## Lymphocyte cytosolic protein 2 (Lcp2) in Mus musculus

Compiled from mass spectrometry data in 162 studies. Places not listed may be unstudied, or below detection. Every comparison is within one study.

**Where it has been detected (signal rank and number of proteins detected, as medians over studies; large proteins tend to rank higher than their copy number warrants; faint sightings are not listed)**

* mast cells | no. 200 of 6600 (1 study)
* blood myeloid cells | no. 320 of 6000 (1 study)
* lymph node T cells | no. 600 of 7000 (1 study)
* bone marrow inflammatory monocytes | no. 730 of 6700 (1 study)
* CD4+ T cells | no. 740 of 6600 (8 studies, middle half 640 to 850)
* Th17 cells | no. 620 of 4600 (2 studies, 260 to 980)
* γδT17 cells | no. 730 of 6100 (1 study)
* spleen T cells | no. 600 of 3300 (1 study)
* CD8+ T cells | no. 850 of 6500 (15 studies, middle half 560 to 950)
* T-cell blasts | no. 690 of 4100 (1 study)
* thymus | no. 960 of 7800 (3 studies, 670 to 1200)
* Th2 cells | no. 930 of 7200 (2 studies, 740 to 1100)
* activated CD4+ T cells | no. 750 of 4600 (2 studies, 640 to 860)
* cytotoxic T cells | no. 920 of 6600 (5 studies, 650 to 1000)
* leukemia stem cells | no. 900 of 6100 (2 studies, 790 to 1000)
* naive CD8+ T cells | no. 800 of 4700 (2 studies, 660 to 940)
* T cells | no. 930 of 6100 (3 studies, 890 to 1200)
* induced regulatory T cells | no. 730 of 3800 (1 study)
* natural killer cells | no. 820 of 4600 (2 studies, 770 to 870)
* naive CD4+ T cells | no. 740 of 3500 (4 studies, 650 to 1100)
* splenic red pulp macrophages | no. 1100 of 6400 (1 study)
* RAW264.7 cells | no. 1100 of 5300 (3 studies, 1000 to 1300)
* osteoclasts | no. 880 of 3400 (1 study)
* bone marrow neutrophils | no. 980 of 4000 (3 studies, 580 to 1400)
* RAW264.7 cells (Mus musculus with Streptococcus suis) | no. 840 of 2800 (1 study)
* forearm bone | no. 1300 of 6400 (1 study)
* Hoxb8-derived neutrophils | no. 1000 of 3900 (1 study)
* femur | no. 1300 of 6200 (1 study)
* BMA3.1A7 cells | no. 1300 of 5500 (1 study)
* pelvis | no. 1400 of 6100 (1 study)
* cultured microglia | no. 1500 of 7000 (1 study)
* immortalized bone marrow-derived macrophages | no. 1200 of 4400 (5 studies, 970 to 2300)
* synovial fluid cells | no. 1000 of 3100 (1 study)
* bone marrow | no. 1500 of 6200 (3 studies, 1100 to 1700)
* peritoneal macrophages | no. 1600 of 6800 (1 study)
* spinal cord macrophages | no. 1700 of 8400 (1 study)
* bone marrow monocytes | no. 1200 of 4100 (1 study)
* activated T cells | no. 940 of 2300 (1 study)
* lineage-negative bone marrow cells | no. 1300 of 4000 (1 study)
* spleen | no. 1700 of 7000 (10 studies, middle half 1500 to 2500)
* Hoxb8-derived macrophages | no. 1500 of 5100 (2 studies, 1200 to 1800)
* lung neutrophils | no. 1400 of 4000 (2 studies, 1100 to 1600)
* activated splenocytes | no. 1600 of 5000 (1 study)
* microglia | no. 1700 of 6100 (8 studies, middle half 1300 to 1900)
* calvaria | no. 1500 of 4600 (1 study)
* splenic CD4+ T cells | no. 940 of 1700 (1 study)
* alveolar macrophages | no. 1500 of 4000 (1 study)
* bone marrow-derived macrophages | no. 1800 of 6100 (9 studies, middle half 1600 to 2300)
* blood basophils | no. 1400 of 3700 (1 study)
* MutuDC cells | no. 2000 of 6400 (1 study)
* Ba/F3 cells | no. 1900 of 5700 (1 study)
* AML cells | no. 2000 of 5600 (1 study)
* J774A.1 cells | no. 2100 of 5900 (1 study)
* monocytic MDSCs | no. 1200 of 1900 (1 study)
* macrophages | no. 2200 of 5500 (2 studies, 2100 to 2200)
* peritoneal exudate cells | no. 2000 of 4700 (1 study)
* preosteoclasts | no. 2500 of 5600 (1 study)
* BV-2 cells | no. 2600 of 6200 (3 studies, 2600 to 3200)
* bone marrow-derived dendritic cells | no. 2000 of 3200 (1 study)
* peritoneal mast cells | no. 2500 of 4700 (1 study)
* immortalized macrophages | no. 2600 of 4900 (1 study)
* liver sinusoidal endothelial cells | no. 3000 of 6500 (1 study)
* IMG microglial cells | no. 3800 of 7700 (2 studies, 3200 to 4400)
* preMegE bone marrow progenitors | no. 2900 of 4200 (1 study)
* neuroblastoma tumor | no. 4100 of 8200 (2 studies, 2900 to 5300)
* subcutaneous white adipose tissue | no. 3800 of 7100 (2 studies, 3400 to 4300)
* preCFU-E bone marrow progenitors | no. 3100 of 4400 (1 study)
* blood progenitor cells | no. 4200 of 8300 (1 study)
* liver | no. 4100 of 6800 (12 studies, middle half 3200 to 4500)
* lung | no. 4100 of 6800 (8 studies, middle half 3500 to 4700)
* intestine | no. 4700 of 7800 (2 studies, 4500 to 5000)
* gonadal adipose tissue | no. 4500 of 6400 (1 study)
* hippocampus | no. 4700 of 6800 (1 study)
* colon | no. 5300 of 8700 (2 studies, 3900 to 6700)
* gonadal white adipocytes | no. 5000 of 7600 (1 study)

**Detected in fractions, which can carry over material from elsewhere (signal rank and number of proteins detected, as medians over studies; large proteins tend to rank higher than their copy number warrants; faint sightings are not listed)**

* RAW264.7 cells, phagosomes | no. 170 of 2800 (1 study)
* T-cell blasts, T-cell immunological synaptosomes | no. 310 of 3300 (1 study)
* bone marrow-derived dendritic cells, phagosomes | no. 300 of 2300 (1 study)
* bone marrow-derived macrophages, phagosomes | no. 410 of 2100 (1 study)
* blood plasma, extracellular vesicles | no. 400 of 1500 (1 study)
* bone marrow, cytoplasm | no. 920 of 7300 (1 study)
* bone marrow neutrophils, neutrophil extracellular traps | no. 910 of 4600 (1 study)
* T-cell blasts, exosomes | no. 880 of 3500 (1 study)
* bone marrow neutrophils, neutrophil extracellular traps (Mus musculus with SFTS virus) | no. 1100 of 4200 (1 study)
* bone marrow, membranes | no. 2500 of 8500 (1 study)

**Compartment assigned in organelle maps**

* cytosol | RAW264.7 cells

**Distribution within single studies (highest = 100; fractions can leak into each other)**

* thymus 100, lung 26, spleen 19
* cultured microglia 100, microglia 86, BV-2 cells 39
* spleen 100, bone marrow 95, liver 49, gonadal adipose tissue 42, down to large intestine 17

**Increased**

* anti-CD40 + IL-4 (40 h) vs naive, in B cells purified from lymph nodes of adult C57BL/6 mice: quantified only in CD40 + IL-4 (n=3)
* Compound 27 Elovl1 inhibitor (5 days) vs vehicle, in cytoplasmic fraction of bone marrow cells from INR leukemic mice co-cultured with bone marrow endothelial cells: 2.2x (n=3)
* LPS (24 h) vs untreated, wild type, in bone marrow-derived macrophages from mice: 3.5x (n=3)
* LPS (48 h) vs untreated, wild type, in bone marrow-derived macrophages from mice: 4.6x (n=3)
* LPS vs untreated, in bone marrow-derived macrophages of C57BL/6 mice differentiated in culture with CSF1: 2.2x (n=3)
* LPS (10 ng/ml, 24 h) vs untreated, in bone marrow-derived macrophages differentiated in vitro with M-CSF from C57BL/6J mice: 2.9x (n=4)
* CD3/CD28 activation for 24 h vs non-stimulated, empty vector, in primary CD4+ T cells from mice transduced with an empty vector: 1.7x (n=4)
* DSS colitis vs untreated, in FFPE colon tissue of mice: quantified only in DSS (n=3)
* DSS colitis day 10 vs healthy, in decellularized extracellular matrix of colon from mice: 2.3x (n=5)
* DSS colitis day 38 vs healthy, in decellularized extracellular matrix of colon from mice: 2.1x (n=5)
* medium from Atg7 knockout adipocytes vs medium from wild type adipocytes, both on high-fat diet, in medium conditioned for 24 h by gonadal white adipose tissue adipocytes from high-fat-diet-fed mice: 1.8x (n=4)
* day 4 neutrophils vs day 0 progenitors, control cells, in neutrophils differentiated from mouse Hoxb8 cells for 4 days vs mouse Hoxb8 cell-derived progenitors, before differentiation: 16x (n=3)
* LPS (24 h) vs untreated, in wild type cells, in immortalized adult-derived mouse microglial (IMG) cells: 5.9x (n=3)
* LPS (24 h) vs untreated, in Kdm5b knockout cells, in immortalized adult-derived mouse microglial (IMG) cells: 4.7x (n=3)
* LPS (200 ng/ml, 8 h) vs untreated, in immortalized bone marrow-derived macrophages (iBMDMs) from mouse: 2x (n=4)
* Pam3CSK4 (100 ng/mL, 6 h) vs untreated, in immortalized bone-marrow-derived macrophages from mice: 2.1x (n=3)
* extracellular Kdo2-lipid A (1 ng/mL, 24 h) vs untreated, in immortalized bone-marrow-derived macrophages from mice: 2.4x (n=3)
* transfected Kdo2-lipid A (1 ng/mL, 24 h) vs untreated, in immortalized bone-marrow-derived macrophages from mice: 2x (n=3)
* Pam3CSK4 priming then transfected Kdo2-lipid A vs untreated, in immortalized bone-marrow-derived macrophages from mice: 2.3x (n=3)
* Pam3CSK4 priming then transfected lipid IVa vs untreated, in immortalized bone-marrow-derived macrophages from mice: 1.7x (n=3)
* LPS (6 h) vs untreated, in immortalized mouse macrophages (wild type): 2.6x (n=3)
* LPS (24 h) vs untreated, in immortalized mouse macrophages (wild type): 2.8x (n=3)
* LPS (6 h) vs untreated, in MARCKS knockout cells, in immortalized mouse macrophages with CRISPR MARCKS knockout: 1.8x (n=3)
* CDAHFD vs regular chow, in liver of mice: 2.2x (n=6)
* hepatocyte Tsc1 knockout with RagA GTP vs wild type, in livers of adult female mice after 24 h fasting: 1.5x (n=4)
* hepatocyte-specific Atg7 knockout vs control, in cytoplasmic fraction of livers from 3-month-old C57BL/6 mice: 3.8x
* fast food-mimicking diet vs low-fat diet, both at 22 °C for 24 weeks, in liver of adult male mice: 2.8x (n=6)
* high-fat diet vs normal chow diet, in liver of mice: 1.8x (n=8)
* Neisseria OMVs (50 µg/mL, 24 h) vs PBS, in mouse macrophages in culture: 2.3x (n=3)
* LPS (100 ng/ml, 24 h) vs untrained, in macrophages differentiated in culture from mouse Hoxb8 progenitors with M-CSF: 1.8x (n=4)
* poly(I:C) (10 µg/ml, 24 h) vs untrained, in macrophages differentiated in culture from mouse Hoxb8 progenitors with M-CSF: 1.8x (n=4)
* IFN-γ and LPS (24 h) vs untreated, in mouse RAW264.7 macrophage cell line: 2.8x (n=3, technical repeats)
* Pkp2 conditional knockout vs control, in right ventricle of mice: 1.3x (n=5)
* imiquimod with vehicle gel vs vehicle gel only, in back skin of adult mice: 3.2x (n=6)
* 4 weeks vs 1 week of age, in spleen of C57BL/6J mice: 1.6x (n=10)
* activated (CD11a-positive) vs control (CD11a-negative) CD4+ T cells, in wild-type mice, in flow-sorted splenic CD4+ T cells from Plasmodium chabaudi-infected mice at day 6 of infection: 1.7x (n=3)
* Stat3 S727 mutant vs wild type, in in vitro differentiated Th17 T cells from mouse: 1.9x (n=4)

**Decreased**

* extracellular lipid IVa vs extracellular Kdo2-lipid A (1 ng/mL, 24 h), in immortalized bone-marrow-derived macrophages from mice: 2.3x (n=3)
* high-fat diet-induced obesity vs chow-fed control, in inguinal white adipose tissue of adult male C57BL/6J mice: 2x (n=5)
* Coxiella burnetii infection vs uninfected, in extracellular vesicles from J774 mouse macrophage cultures: 1.5x
* Slc6a6 (TauT) knockout vs wild type, in Lin-negative leukemia stem cells sorted from spleens of leukemic mice: 2.1x (n=5)
* 4 weeks vs 1 week of age, in liver of C57BL/6J mice: 2.9x (n=10)
* 24 h 2D culture of primary hepatocytes vs whole liver, in primary hepatocytes isolated from liver of adult male C57BL/6NTac mice and 2D-cultured vs liver of adult male C57BL/6NTac mice: quantified only in Liver (n=8)
* zileuton vs vehicle gel, both with imiquimod, in back skin of adult mice: 1.9x (n=6)
* cligosiban vs vehicle gel, both with imiquimod, in back skin of adult mice: 1.6x (n=6)

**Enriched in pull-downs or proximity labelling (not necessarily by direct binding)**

* CD6-Strep-tag pull-down vs untagged wild-type control, both stimulated 30 s with anti-CD3 and anti-CD4, in Strep-Tactin pull-downs from long-term expanded primary CD4+ T cells of C57BL/6 mice: 15x (n=11)
* CD6-Strep-tag pull-down vs untagged wild-type control, both treated 300 s with pervanadate, in Strep-Tactin pull-downs from long-term expanded primary CD4+ T cells of C57BL/6 mice: 230x (n=9)

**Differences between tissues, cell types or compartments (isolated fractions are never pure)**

* lung vs liver, ZT7, in Mus musculus nuclear extract: 4.5x higher (n=3)
* pDC vs cDC1, in Mus musculus: 3.1x lower (n=4)
* pDC vs cDC2, in Mus musculus: 4.5x lower (n=4)
* TIS vs parental cell lysate, in Mus musculus T-cell blasts: 3.9x higher (n=3)
* thymus vs spleen, in Mus musculus: 4.6x higher (n=3)

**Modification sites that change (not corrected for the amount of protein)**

* S210 phosphorylation (Q60787): ruxolitinib and EPO vs EPO alone, wild-type JAK2, in mouse Ba/F3 pro-B cells expressing JAK2: 2.3x lower (n=4)